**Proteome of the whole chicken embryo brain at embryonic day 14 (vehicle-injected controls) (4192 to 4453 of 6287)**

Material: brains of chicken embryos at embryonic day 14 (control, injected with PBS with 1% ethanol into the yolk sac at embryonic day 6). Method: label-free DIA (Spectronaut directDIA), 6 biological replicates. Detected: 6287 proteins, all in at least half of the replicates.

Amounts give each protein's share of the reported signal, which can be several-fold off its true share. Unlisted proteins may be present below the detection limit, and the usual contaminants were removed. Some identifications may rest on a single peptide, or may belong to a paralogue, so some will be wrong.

4192. LONP2 Lon protease homolog 2, peroxisomal	17 ppm
4193. NPY Pro-neuropeptide Y	17 ppm
4194. CENPV CENP-V/GFA domain-containing protein	17 ppm
4195. COQ6 Ubiquinone biosynthesis monooxygenase COQ6, mitochondrial	17 ppm
4196. TTC33 Tetratricopeptide repeat domain 33	16 ppm
4197. SCG3 Secretogranin-3	16 ppm
4198. XPO4 Exportin-4	16 ppm
4199. FCHSD2 FCH and double SH3 domains 2	16 ppm
4200. ICA1 Islet cell autoantigen 1	16 ppm
4201. H1F0 Histone H5	16 ppm
4202. SCN3A Sodium channel protein	16 ppm
4203. BLOC1S2 Biosis of lysosomal organelles complex 1 subunit 2	16 ppm
4204. LOC121108916 PLOD1-3-like GT domain-containing protein	16 ppm
4205. GRM8 Glutamate metabotropic receptor 8	16 ppm
4206. GOLGA5 Golgin subfamily A member 5	16 ppm
4207. PHACTR1 Phosphatase and actin regulator	16 ppm
4208. SUOX Sulfite oxidase	16 ppm
4209. RPAP1 RNA polymerase II associated protein 1	16 ppm
4210. MRPS36 Mitochondrial ribosomal protein S36	16 ppm
4211. CTU2 Cytoplasmic tRNA 2-thiolation protein 2	16 ppm
4212. SHANK3 SH3 and multiple ankyrin repeat domains 3	16 ppm
4213. MRPS15 Small ribosomal subunit protein uS15m	16 ppm
4214. CORO6 Coronin	16 ppm
4215. FRRS1L Ferric chelate reductase 1 like	16 ppm
4216. C2orf49 Ashwin	16 ppm
4217. YTHDC1 YTH domain-containing family protein	16 ppm
4218. LIMK1 LIM domain kinase 1	16 ppm
4219. TSSC4 U5 small nuclear ribonucleoprotein TSSC4	16 ppm
4220. INTS1 Integrator complex subunit 1	16 ppm
4221. ASCC2 Activating signal cointegrator 1 complex subunit 2	16 ppm
4222. FMC1 Protein FMC1 homolog	16 ppm
4223. C11orf87 Chromosome 11 open reading frame 87	16 ppm
4224. DIDO1 Death inducer-obliterator 1	16 ppm
4225. YAP1 Transcriptional coactivator YAP1	16 ppm
4226. RABL2A RAB, member of RAS onco family-like 2A	16 ppm
4227. CCDC173L Trichohyalin-plectin-homology domain-containing protein	16 ppm
4228. PHACTR4 Phosphatase and actin regulator 4	16 ppm
4229. ZNRF2 Zinc and ring finger 2	16 ppm
4230. TMEM19 Transmembrane protein 19	16 ppm
4231. RTN4RL1 Reticulon 4 receptor like 1	16 ppm
4232. EEF1AKMT1 EEF1A lysine methyltransferase 1	16 ppm
4233. KCTD16 Potassium channel tetramerization domain containing 16	16 ppm
4234. C12orf4 Chromosome 12 open reading frame 4	16 ppm
4235. LOC112531447 Uncharacterized protein	16 ppm
4236. C17orf75 Chromosome 17 open reading frame 75	16 ppm
4237. DDHD1 DDHD domain containing 1	16 ppm
4238. TSPAN13 Tetraspanin 13	16 ppm
4239. NUP188 Nucleoporin 188	16 ppm
4240. DPH5 diphthine methyl ester synthase	16 ppm
4241. CHID1 Chitinase domain containing 1	16 ppm
4242. RTN4IP1 Reticulon 4 interacting protein 1	16 ppm
4243. LOC121107581 S100 calcium binding protein A4	16 ppm
4244. NDUFAF3 NADH:ubiquinone oxidoreductase complex assembly factor 3	16 ppm
4245. COL2A1 Collagen alpha-1(II) chain	16 ppm
4246. WIPI1 WD repeat domain, phosphoinositide interacting 1	16 ppm
4247. mboat2 Membrane-bound glycerophospholipid O-acyltransferase 2	16 ppm
4248. NOP16 Nucleolar protein 16	16 ppm
4249. C14ORF39 Chromosome 14 open reading frame 39	16 ppm
4250. SARS2 serine--tRNA ligase	16 ppm
4251. NCBP2 Nuclear cap-binding protein subunit 2	16 ppm
4252. SLC23A2 Solute carrier family 23 member 2	16 ppm
4253. PTPN2 Tyrosine-protein phosphatase non-receptor type	16 ppm
4254. CNNM4 Metal transporter	16 ppm
4255. ARMT1 Sugar phosphate phosphatase	16 ppm
4256. INPP5A inositol-polyphosphate 5-phosphatase	16 ppm
4257. PPP2R5A Protein phosphatase 2 regulatory subunit B'alpha	16 ppm
4258. IFI30 IFI30 lysosomal thiol reductase	16 ppm
4259. SCLY Selenocysteine lyase	16 ppm
4260. ERGIC2 Endoplasmic reticulum-Golgi intermediate compartment protein	16 ppm
4261. POLD1 DNA polymerase	16 ppm
4262. ARHGAP12 Rho GTPase activating protein 12	16 ppm
4263. AUP1 Lipid droplet-regulating VLDL assembly factor AUP1	16 ppm
4264. CREBBP histone acetyltransferase	16 ppm
4265. BICD1 BICD cargo adaptor 1	16 ppm
4266. LIMD2 LIM domain containing 2	16 ppm
4267. LAMB1 Laminin subunit beta 1	16 ppm
4268. GABRB4 Gamma-aminobutyric acid receptor subunit beta-4	16 ppm
4269. RIMS2 Regulating synaptic membrane exocytosis 2	16 ppm
4270. KCNA2 Potassium voltage-gated channel subfamily A member 2	16 ppm
4271. YIPF3 Protein YIPF3	16 ppm
4272. GFM2 Ribosome-releasing factor 2, mitochondrial	16 ppm
4273. CBLB E3 ubiquitin-protein ligase CBL	16 ppm
4274. MRPL22 Large ribosomal subunit protein uL22m	16 ppm
4275. IPO8 Importin 8	16 ppm
4276. ACAD11 Acyl-CoA dehydrogenase family member 11	16 ppm
4277. DCP1A 5'-(N(7)-methylguanosine 5'-triphospho)-[mRNA] hydrolase	16 ppm
4278. SYBU Syntabulin	16 ppm
4279. SETD7 SET domain containing 7, histone lysine methyltransferase	16 ppm
4280. LOC107051250 Striatin 4	16 ppm
4281. TP53I3 Tumor protein p53 inducible protein 3	16 ppm
4282. ANKLE2 Ankyrin repeat and LEM domain containing 2	16 ppm
4283. CEP97 Centrosomal protein 97	16 ppm
4284. ATG9A Autophagy-related protein 9	16 ppm
4285. MT-CO3 Cytochrome c oxidase subunit 3	16 ppm
4286. KIF13B Kinesin family member 13B	16 ppm
4287. RALY RALY heterogeneous nuclear ribonucleoprotein	16 ppm
4288. FHIP2A FHF complex subunit HOOK interacting protein 2A	16 ppm
4289. SLC38A7 Solute carrier family 38 member 7	16 ppm
4290. KIAA0319L KIAA0319 like	16 ppm
4291. SOX2 Transcription factor SOX-2	16 ppm
4292. CDC123 Cell division cycle protein 123 homolog	16 ppm
4293. ELP2 Elongator complex protein 2	16 ppm
4294. DGKI Diacylglycerol kinase	16 ppm
4295. PEX16 Peroxisomal membrane protein PEX16	16 ppm
4296. TRIM32 RING-type E3 ubiquitin transferase	16 ppm
4297. SNX9 Sorting nexin	16 ppm
4298. MYO15A Myosin XVA	16 ppm
4299. UBE2Z Ubiquitin conjugating enzyme E2 Z	15 ppm
4300. TUBGCP3 Gamma-tubulin complex component	15 ppm
4301. RAB11FIP5 RAB11 family interacting protein 5	15 ppm
4302. FUCA2 Alpha-L-fucosidase	15 ppm
4303. PATL1 PAT1 homolog 1, processing body mRNA decay factor	15 ppm
4304. C4A Complement C4 gamma chain	15 ppm
4305. CCNK Cyclin K	15 ppm
4306. LIG3 DNA ligase	15 ppm
4307. DDX27 RNA helicase	15 ppm
4308. UBQLN1 Ubiquilin 1	15 ppm
4309. CPSF1 Cleavage and polyadenylation specific factor 1	15 ppm
4310. OLFML3 Olfactomedin-like protein 3	15 ppm
4311. CLN5 Ceroid-lipofuscinosis, neuronal 5	15 ppm
4312. A0A3Q2U7S5 DnaJ heat shock protein family (Hsp40) member C30	15 ppm
4313. ADAM9 ADAM metallopeptidase domain 9	15 ppm
4314. VPS13A Vacuolar protein sorting 13 homolog A	15 ppm
4315. GAS41 YEATS domain-containing protein 4	15 ppm
4316. PLSCR1 Phospholipid scramblase	15 ppm
4317. LY86 Lymphocyte antigen 86	15 ppm
4318. PGLYRP2 Peptidoglycan recognition protein 2	15 ppm
4319. TMEM63C Transmembrane protein 63C	15 ppm
4320. TTC7B Tetratricopeptide repeat domain 7B	15 ppm
4321. HACL1 2-hydroxyacyl-CoA lyase 1	15 ppm
4322. CDK7 Cyclin dependent kinase 7	15 ppm
4323. MCM3AP Minichromosome maintenance complex component 3 associated protein	15 ppm
4324. MRPL20 Mitochondrial ribosomal protein L20	15 ppm
4325. VANGL1 Vang-like protein	15 ppm
4326. PCDH19 Protocadherin 19	15 ppm
4327. SLC35E2B Solute carrier family 35 member E2B	15 ppm
4328. GPSM1 G protein signaling modulator 1	15 ppm
4329. JAK1 Tyrosine-protein kinase	15 ppm
4330. MRPL14 Mitochondrial ribosomal protein L14	15 ppm
4331. GNMT Glycine N-methyltransferase	15 ppm
4332. MEIS1 Meis homeobox 1	15 ppm
4333. SMG1 non-specific serine/threonine protein kinase	15 ppm
4334. MRPL53 Large ribosomal subunit protein mL53	15 ppm
4335. ABHD10 Abhydrolase domain containing 10, depalmitoylase	15 ppm
4336. SEC11C Signal peptidase complex catalytic subunit SEC11	15 ppm
4337. RPRD2 Regulation of nuclear pre-mRNA domain containing 2	15 ppm
4338. PHAX Phosphorylated adapter RNA export protein	15 ppm
4339. RRP12 RRP12-like protein	15 ppm
4340. PARN Poly(A)-specific ribonuclease PARN	15 ppm
4341. DPY19L3 Dpy-19 like C-mannosyltransferase 3	15 ppm
4342. BCL7A BAF chromatin remodeling complex subunit BCL7A	15 ppm
4343. ALG9 Mannosyltransferase	15 ppm
4344. RBM15 RNA binding motif protein 15	15 ppm
4345. FGF13 Fibroblast growth factor	15 ppm
4346. SMUG1 Single-strand-selective monofunctional uracil-DNA glycosylase 1	15 ppm
4347. ELOF1 Transcription elongation factor 1 homolog	15 ppm
4348. MED29 Mediator of RNA polymerase II transcription subunit 29	15 ppm
4349. ITPR1 Inositol 1,4,5-trisphosphate receptor	15 ppm
4350. MAP4K3 Mitogen-activated protein kinase kinase kinase kinase 3	15 ppm
4351. PHF6 PHD finger protein 6	15 ppm
4352. DUSP3 Dual specificity protein phosphatase	15 ppm
4353. ECHDC2 Enoyl-CoA hydratase domain containing 2	15 ppm
4354. CNIH4 Cornichon family AMPA receptor auxiliary protein 4	15 ppm
4355. USF1 Upstream transcription factor 1	15 ppm
4356. TXNRD2 Thioredoxin reductase 2	15 ppm
4357. UBFD1 Ubiquitin family domain containing 1	15 ppm
4358. SRP14 Signal recognition particle 14 kDa protein	15 ppm
4359. NELFE Negative elongation factor E	15 ppm
4360. FBN1 Fibrillin 1	15 ppm
4361. EIF4EBP2 Eukaryotic translation initiation factor 4E binding protein 2	15 ppm
4362. LRBA LPS responsive beige-like anchor protein	15 ppm
4363. TLE1 TLE family member 1, transcriptional corepressor	15 ppm
4364. SFRP1 Secreted frizzled-related protein 1	15 ppm
4365. CCDC85A Coiled-coil domain containing 85A	15 ppm
4366. CBX5 Chromobox 5	15 ppm
4367. SOS1 SOS Ras/Rac guanine nucleotide exchange factor 1	15 ppm
4368. FBXO44 F-box protein 44	15 ppm
4369. SLC35B2 Solute carrier family 35 member B2	15 ppm
4370. MCAT Malonyl-CoA-acyl carrier protein transacylase	15 ppm
4371. LAMP1 Lysosome-associated membrane glycoprotein 1	15 ppm
4372. DHRS7B Dehydrogenase/reductase 7B	15 ppm
4373. CTTNBP2NL CTTNBP2 N-terminal like	15 ppm
4374. URM1 Ubiquitin-related modifier 1	15 ppm
4375. DIS3 DIS3 homolog, exosome endoribonuclease and 3'-5' exoribonuclease	15 ppm
4376. TIMM17B Translocase of inner mitochondrial membrane 17 homolog B (yeast)	15 ppm
4377. FAM234A Family with sequence similarity 234 member A	15 ppm
4378. PITHD1 PITH domain containing 1	15 ppm
4379. CACHD1 Cache domain containing 1	15 ppm
4380. MAPK8IP1 Mitogen-activated protein kinase 8 interacting protein 1	15 ppm
4381. AAGAB Alpha- and gamma-adaptin binding protein	15 ppm
4382. PUS1 Pseudouridine synthase 1	15 ppm
4383. PECR Peroxisomal trans-2-enoyl-CoA reductase	15 ppm
4384. FAM96A Family with sequence similarity 96, member A	15 ppm
4385. A0A8V1A8K7 PH domain-containing protein	15 ppm
4386. NARS2 asparagine--tRNA ligase	15 ppm
4387. SNF8 Vacuolar-sorting protein SNF8	15 ppm
4388. UTP18 UTP18 small subunit processome component	15 ppm
4389. PPWD1 Peptidylprolyl isomerase domain and WD repeat containing 1	15 ppm
4390. RMDN3 Regulator of microtubule dynamics 3	15 ppm
4391. A0A8V0XPN7 B30.2/SPRY domain-containing protein	15 ppm
4392. RFC2 Replication factor C subunit 2	15 ppm
4393. TXLNA Taxilin alpha	15 ppm
4394. UHRF1BP1L UHRF1 binding protein 1 like	15 ppm
4395. NAA40 N-alpha-acetyltransferase 40	15 ppm
4396. VAMP1 Vesicle-associated membrane protein 1 (synaptobrevin 1)	15 ppm
4397. QRSL1 Glutamyl-tRNA(Gln) amidotransferase subunit A, mitochondrial	15 ppm
4398. NYAP2 Neuronal tyrosine-phosphorylated phosphoinositide-3-kinase adaptor 2	14 ppm
4399. CDK2AP1 Cyclin dependent kinase 2 associated protein 1	14 ppm
4400. SUN1 Sad1 and UNC84 domain containing 1	14 ppm
4401. ARHGEF10L Rho guanine nucleotide exchange factor 10 like	14 ppm
4402. RSRC2 Arginine and serine rich coiled-coil 2	14 ppm
4403. FAM117B Family with sequence similarity 117 member B	14 ppm
4404. A0A8V0X7A0 Phostensin/Taperin PP1-binding domain-containing protein	14 ppm
4405. PODXL Podocalyxin	14 ppm
4406. SDHD Succinate dehydrogenase [ubiquinone] cytochrome b small subunit, mitochondrial	14 ppm
4407. LOC101750690 tryptophan--tRNA ligase	14 ppm
4408. ATF2 Cyclic AMP-dependent transcription factor ATF-2	14 ppm
4409. MIPEP Mitochondrial intermediate peptidase	14 ppm
4410. PIGT Phosphatidylinositol glycan anchor biosynthesis class T	14 ppm
4411. PPM1L Protein phosphatase, Mg2+/Mn2+ dependent 1L	14 ppm
4412. LEPROTL1 Leptin receptor overlapping transcript like 1	14 ppm
4413. NTMT1 N-terminal Xaa-Pro-Lys N-methyltransferase 1	14 ppm
4414. NVL Nuclear VCP-like	14 ppm
4415. CBLN1 Cerebellin 1 precursor	14 ppm
4416. TSPAN6 Tetraspanin	14 ppm
4417. FAM134C Reticulophagy regulator 3	14 ppm
4418. TMEM165 GDT1 family protein	14 ppm
4419. MYL9 Myosin regulatory light chain 2, smooth muscle major isoform	14 ppm
4420. BTBD11 BTB domain containing 11	14 ppm
4421. SERPINB10 Heterochromatin-associated protein MENT	14 ppm
4422. PIP4K2C Phosphatidylinositol-5-phosphate 4-kinase type 2 gamma	14 ppm
4423. NOB1 RNA-binding protein NOB1	14 ppm
4424. LOC107056280 ADF-H domain-containing protein	14 ppm
4425. ADAM11 ADAM metallopeptidase domain 11	14 ppm
4426. COL4A1 Collagen type IV alpha 1 chain	14 ppm
4427. POLR1C DNA-directed RNA polymerases I and III subunit RPAC1	14 ppm
4428. PTPRE Protein tyrosine phosphatase receptor type E	14 ppm
4429. AP3S2 Adaptor related protein complex 3 sigma 2 subunit	14 ppm
4430. SELENOK Selenoprotein K	14 ppm
4431. ASTN2 Astrotactin 2	14 ppm
4432. SATB1 DNA-binding protein SATB	14 ppm
4433. LRRC8A Leucine rich repeat containing 8 VRAC subunit A	14 ppm
4434. GRIA4 Glutamate receptor	14 ppm
4435. SHD Src homology 2 domain containing transforming protein D	14 ppm
4436. C9ORF58 Allograft inflammatory factor 1 like	14 ppm
4437. ARMH3 Armadillo like helical domain containing 3	14 ppm
4438. A0A8V0YL44 FCH and mu domain containing endocytic adaptor 2	14 ppm
4439. VWA8 von Willebrand factor A domain containing 8	14 ppm
4440. GPR37L1 G protein-coupled receptor 37 like 1	14 ppm
4441. RAB15 RAB15, member RAS oncogene family	14 ppm
4442. CCN2 Cellular communication network factor 2	14 ppm
4443. WDR3 WD repeat domain 3	14 ppm
4444. TIMM22 Mitochondrial import inner membrane translocase subunit TIM22	14 ppm
4445. DARS2 Aspartyl-tRNA synthetase 2, mitochondrial	14 ppm
4446. SDHAF4 Succinate dehydrogenase assembly factor 4, mitochondrial	14 ppm
4447. SMC4 Structural maintenance of chromosomes protein	14 ppm
4448. B9D1 B9 domain containing 1	14 ppm
4449. RPS6KA2 Ribosomal protein S6 kinase	14 ppm
4450. RC3H1 RING-type E3 ubiquitin transferase	14 ppm
4451. RCAN1 Calcipressin-1	14 ppm
4452. BORCS7 BLOC-1-related complex subunit 7	14 ppm
4453. ADCY6 Adenylate cyclase type 5	14 ppm